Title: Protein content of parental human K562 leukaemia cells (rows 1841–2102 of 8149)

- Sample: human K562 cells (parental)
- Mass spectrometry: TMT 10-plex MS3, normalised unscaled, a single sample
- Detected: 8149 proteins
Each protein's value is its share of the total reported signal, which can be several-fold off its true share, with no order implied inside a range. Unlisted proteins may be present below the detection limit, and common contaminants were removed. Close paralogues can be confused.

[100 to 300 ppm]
gene	protein name
ABCC1	Multidrug resistance-associated protein 1
ABCD3	ATP-binding cassette sub-family D member 3
ACAA2	3-ketoacyl-CoA thiolase, mitochondrial
ADD1	Alpha-adducin
AIP	AH receptor-interacting protein
AKAP1	A-kinase anchor protein 1, mitochondrial
AKR7A2	Aflatoxin B1 aldehyde reductase member 2
AL136295.1	
ANKFY1	Rabankyrin-5
ANKRD28	Serine/threonine-protein phosphatase 6 regulatory ankyrin repeat subunit A
APOBEC3C	DNA dC->dU-editing enzyme APOBEC-3C
ARL1	ADP-ribosylation factor-like protein 1
ARMC8	Armadillo repeat-containing protein 8
ASMTL	Probable bifunctional dTTP/UTP pyrophosphatase/methyltransferase protein
ASPH	Aspartyl/asparaginyl beta-hydroxylase
ATRX	Transcriptional regulator ATRX
BCAS2	Pre-mRNA-splicing factor SPF27
BUD31	Protein BUD31 homolog
CAMK2G	Calcium/calmodulin-dependent protein kinase type II subunit gamma
CAMSAP1	Calmodulin-regulated spectrin-associated protein 1
CAPN7	Calpain-7
CAPZA2	F-actin-capping protein subunit alpha-2
CASP6	Caspase-6
CCDC58	coiled-coil domain containing 58
CCDC86	Coiled-coil domain-containing protein 86
CDC16	Cell division cycle protein 16 homolog
CDK5	Cyclin-dependent kinase 5
CEP250	Centrosome-associated protein CEP250
CHD8	Chromodomain-helicase-DNA-binding protein 8
CHMP2A	Charged multivesicular body protein 2a
CIRBP	Cold-inducible RNA-binding protein
CLNS1A	Methylosome subunit pICln
CMIP	C-Maf-inducing protein
CNP	2',3'-cyclic-nucleotide 3'-phosphodiesterase
COG1	Conserved oligomeric Golgi complex subunit 1
COG3	Conserved oligomeric Golgi complex subunit 3
COG4	Conserved oligomeric Golgi complex subunit 4
COPZ1	Coatomer subunit zeta-1
CPOX	Oxygen-dependent coproporphyrinogen-III oxidase, mitochondrial
CPT1A	Carnitine O-palmitoyltransferase 1, liver isoform
CRK	Adapter molecule crk
CRLF3	Cytokine receptor-like factor 3
CRNKL1	Crooked neck-like protein 1
CSNK2B	Casein kinase II subunit beta
CTSB	Cathepsin B
CTSC	Dipeptidyl peptidase 1
DAB2	Disabled homolog 2
DCAF1	DDB1- and CUL4-associated factor 1
DCAF13	DDB1- and CUL4-associated factor 13
DCK	Deoxycytidine kinase
DIAPH3	Protein diaphanous homolog 3
DLST	Dihydrolipoyllysine-residue succinyltransferase component of 2-oxoglutarate dehydrogenase complex, mitochondrial
DNAJC10	DnaJ homolog subfamily C member 10
DNAJC21	DnaJ homolog subfamily C member 21
DPF2	Zinc finger protein ubi-d4
DPM1	Dolichol-phosphate mannosyltransferase subunit 1
DPP9	Dipeptidyl peptidase 9
DRAP1	Dr1-associated corepressor
DTYMK	Thymidylate kinase
ECHDC1	Ethylmalonyl-CoA decarboxylase
ECI1	Enoyl-CoA delta isomerase 1, mitochondrial
EED	Polycomb protein EED
EEF1A2	Elongation factor 1-alpha 2
EFL1	Elongation factor-like GTPase 1
EIF2AK2	Interferon-induced, double-stranded RNA-activated protein kinase
EIF4A2	Eukaryotic initiation factor 4A-II
EIF4E	Eukaryotic translation initiation factor 4E
EIF4G3	Eukaryotic translation initiation factor 4 gamma 3
ELOA	Elongin-A
ELOC	Elongin-C
ELP2	Elongator complex protein 2
ENSA	Alpha-endosulfine
ERBIN	Erbin
ERCC2	General transcription and DNA repair factor IIH helicase subunit XPD
F11R	Junctional adhesion molecule A
FASTKD2	FAST kinase domain-containing protein 2, mitochondrial
FHL3	Four and a half LIM domains protein 3
FNDC3A	Fibronectin type-III domain-containing protein 3A
FYCO1	FYVE and coiled-coil domain-containing protein 1
FYTTD1	UAP56-interacting factor
GBE1	1,4-alpha-glucan-branching enzyme
GENCDS_ENST00000383045.7	septin 5
GGPS1	Geranylgeranyl pyrophosphate synthase
GHITM	Growth hormone-inducible transmembrane protein
GIGYF2	GRB10-interacting GYF protein 2
GLB1	Beta-galactosidase
GNAI2	Guanine nucleotide-binding protein G(i) subunit alpha-2
GOLPH3	Golgi phosphoprotein 3
GRK2	Beta-adrenergic receptor kinase 1
GTF3C4	General transcription factor 3C polypeptide 4
GTPBP1	GTP-binding protein 1
GTSF1	Gametocyte-specific factor 1
H2AFZ	H2A histone family member Z
HCCS	Holocytochrome c-type synthase
HELZ	Probable helicase with zinc finger domain
HIP1	Huntingtin-interacting protein 1
HIP1R	Huntingtin-interacting protein 1-related protein
HMGB3	High mobility group protein B3
HMGCL	Hydroxymethylglutaryl-CoA lyase, mitochondrial
IDH3B	Isocitrate dehydrogenase [NAD] subunit beta, mitochondrial
INCENP	Inner centromere protein
INTS13	Integrator complex subunit 13
INTS4	Integrator complex subunit 4
IRF2BP1	Interferon regulatory factor 2-binding protein 1
ITPR1	Inositol 1,4,5-trisphosphate-gated calcium channel ITPR1
KDM5C	Lysine-specific demethylase 5C
KIF22	Kinesin-like protein KIF22
KIF2A	Kinesin-like protein KIF2A
KPNA3	Importin subunit alpha-4
LARP4	La-related protein 4
LENG8	Leukocyte receptor cluster member 8
LNPEP	Leucyl-cystinyl aminopeptidase
LRRFIP2	Leucine-rich repeat flightless-interacting protein 2
LRWD1	Leucine-rich repeat and WD repeat-containing protein 1
LSM2	U6 snRNA-associated Sm-like protein LSm2
MAK16	Protein MAK16 homolog
MCCC1	Methylcrotonoyl-CoA carboxylase subunit alpha, mitochondrial
ME2	NAD-dependent malic enzyme, mitochondrial
MED23	Mediator of RNA polymerase II transcription subunit 23
MEPCE	7SK snRNA methylphosphate capping enzyme
METTL3	N(6)-adenosine-methyltransferase catalytic subunit METTL3
MGA	MAX gene-associated protein
MRPL1	Large ribosomal subunit protein uL1m
MRPL11	Large ribosomal subunit protein uL11m
MRPL37	Large ribosomal subunit protein mL37
MRPS31	Small ribosomal subunit protein mS31
MRPS35	Small ribosomal subunit protein mS35
MTCH2	Mitochondrial carrier homolog 2
NCAPD3	Condensin-2 complex subunit D3
NCOR2	Nuclear receptor corepressor 2
NDC1	Nucleoporin NDC1
NEDD4	E3 ubiquitin-protein ligase NEDD4
NELFA	Negative elongation factor A
NFKB2	Nuclear factor NF-kappa-B p100 subunit
NMNAT1	Nicotinamide/nicotinic acid mononucleotide adenylyltransferase 1
NOA1	Nitric oxide-associated protein 1
NOL7	U3 small nucleolar RNA-associated protein NOL7
NOL9	Polynucleotide 5'-hydroxyl-kinase NOL9
NPC1	NPC intracellular cholesterol transporter 1
NUCB1	Nucleobindin-1
NUDT21	Cleavage and polyadenylation specificity factor subunit 5
NUP37	Nucleoporin Nup37
NUTF2	Nuclear transport factor 2
OGT	UDP-N-acetylglucosamine--peptide N-acetylglucosaminyltransferase 110 kDa subunit
PAFAH1B3	Platelet-activating factor acetylhydrolase IB subunit alpha1
PARG	Poly(ADP-ribose) glycohydrolase
PCYOX1	Prenylcysteine oxidase 1
PDCD10	Programmed cell death protein 10
PDCD4	Programmed cell death protein 4
PDLIM7	PDZ and LIM domain protein 7
PELO	Protein pelota homolog
PFDN4	Prefoldin subunit 4
PFDN5	Prefoldin subunit 5
PGAM5	Serine/threonine-protein phosphatase PGAM5, mitochondrial
PIK3C2A	Phosphatidylinositol 4-phosphate 3-kinase C2 domain-containing subunit alpha
PIK3CB	Phosphatidylinositol 4,5-bisphosphate 3-kinase catalytic subunit beta isoform
PIK3CG	Phosphatidylinositol 4,5-bisphosphate 3-kinase catalytic subunit gamma isoform
PIK3R4	Phosphoinositide 3-kinase regulatory subunit 4
PITPNA	Phosphatidylinositol transfer protein alpha isoform
PLRG1	Pleiotropic regulator 1
POLB	DNA polymerase beta
POLD3	DNA polymerase delta subunit 3
POLR1E	DNA-directed RNA polymerase I subunit RPA49
POLR3E	DNA-directed RNA polymerase III subunit RPC5
PPFIA1	Liprin-alpha-1
PPM1B	Protein phosphatase 1B
PPP1R9B	Neurabin-2
PPT1	Palmitoyl-protein thioesterase 1
PRKAA1	5'-AMP-activated protein kinase catalytic subunit alpha-1
PSMG1	Proteasome assembly chaperone 1
PSMG2	Proteasome assembly chaperone 2
PSPH	Phosphoserine phosphatase
PUM2	Pumilio homolog 2
PXN	Paxillin
RAB21	Ras-related protein Rab-21
RAB5A	Ras-related protein Rab-5A
RAB8A	Ras-related protein Rab-8A
RABGAP1	Rab GTPase-activating protein 1
RACGAP1	Rac GTPase-activating protein 1
RAPGEF6	Rap guanine nucleotide exchange factor 6
RBM19	Probable RNA-binding protein 19
RBM34	RNA-binding protein 34
RBM4	RNA-binding protein 4
RCN2	Reticulocalbin-2
RDH13	Retinol dehydrogenase 13
RMDN3	Regulator of microtubule dynamics protein 3
RNASET2	Ribonuclease T2
RNF214	RING finger protein 214
RPL29	Large ribosomal subunit protein eL29
RPL36	Large ribosomal subunit protein eL36
RPL38	Large ribosomal subunit protein eL38
RPS14	Small ribosomal subunit protein uS11
RPS21	Small ribosomal subunit protein eS21
RPTOR	Regulatory-associated protein of mTOR
S100P	Protein S100-P
SCAMP3	Secretory carrier-associated membrane protein 3
SEC62	Translocation protein SEC62
SETD3	Actin-histidine N-methyltransferase
SETX	Probable helicase senataxin
SH3GLB2	Endophilin-B2
SLC25A6	ADP/ATP translocase 3
SLC2A3	Solute carrier family 2, facilitated glucose transporter member 3
SLIRP	SRA stem-loop-interacting RNA-binding protein, mitochondrial
SLMAP	Sarcolemmal membrane-associated protein
SMARCA2	SWI/SNF-related matrix-associated actin-dependent regulator of chromatin subfamily A member 2
SMARCD2	SWI/SNF-related matrix-associated actin-dependent regulator of chromatin subfamily D member 2
SNRPB2	U2 small nuclear ribonucleoprotein B''
SORD	Sorbitol dehydrogenase
SORT1	Sortilin
SPAST	Spastin
SPC24	Kinetochore protein Spc24
SPCS3	Signal peptidase complex subunit 3
SRCAP	Helicase SRCAP
SRGAP2	SLIT-ROBO Rho GTPase-activating protein 2
SRP9	Signal recognition particle 9 kDa protein
SRPK2	SRSF protein kinase 2
STAU2	Double-stranded RNA-binding protein Staufen homolog 2
STK4	Serine/threonine-protein kinase 4
SUN1	SUN domain-containing protein 1
SURF4	Surfeit locus protein 4
SURF6	Surfeit locus protein 6
TAOK3	Serine/threonine-protein kinase TAO3
TBC1D5	TBC1 domain family member 5
TBK1	Serine/threonine-protein kinase TBK1
TBL2	Transducin beta-like protein 2
TEX10	Testis-expressed protein 10
THADA	tRNA (32-2'-O)-methyltransferase regulator THADA
TK1	Thymidine kinase, cytosolic
TKFC	Triokinase/FMN cyclase
TOP3B	DNA topoisomerase 3-beta-1
TOPBP1	DNA topoisomerase 2-binding protein 1
TPD52L1	Tumor protein D53
TRNT1	CCA tRNA nucleotidyltransferase 1, mitochondrial
TSFM	Elongation factor Ts, mitochondrial
TSN	Translin
TTF2	Transcription termination factor 2
TTI1	TELO2-interacting protein 1 homolog
TTK	Dual specificity protein kinase TTK
TUBA4A	Tubulin alpha-4A chain
TWF2	Twinfilin-2
TXNRD2	Thioredoxin reductase 2, mitochondrial
UBAP2	Ubiquitin-associated protein 2
UBXN7	UBX domain-containing protein 7
USP25	Ubiquitin carboxyl-terminal hydrolase 25
USP3	Ubiquitin carboxyl-terminal hydrolase 3
UTP18	U3 small nucleolar RNA-associated protein 18 homolog
VPS11	Vacuolar protein sorting-associated protein 11 homolog
VPS18	Vacuolar protein sorting-associated protein 18 homolog
VPS28	Vacuolar protein sorting-associated protein 28 homolog
VPS33B	Vacuolar protein sorting-associated protein 33B
VTA1	Vacuolar protein sorting-associated protein VTA1 homolog
WDR33	pre-mRNA 3' end processing protein WDR33
WDR61	WD repeat domain 61
WRNIP1	ATPase WRNIP1
XRCC1	DNA repair protein XRCC1
ZC3H13	Zinc finger CCCH domain-containing protein 13
ZC3H4	Zinc finger CCCH domain-containing protein 4
ZFYVE16	Zinc finger FYVE domain-containing protein 16
ZMYM2	Zinc finger MYM-type protein 2
ZNF318	Zinc finger protein 318
ZPR1	Zinc finger protein ZPR1
ZZEF1	Zinc finger ZZ-type and EF-hand domain-containing protein 1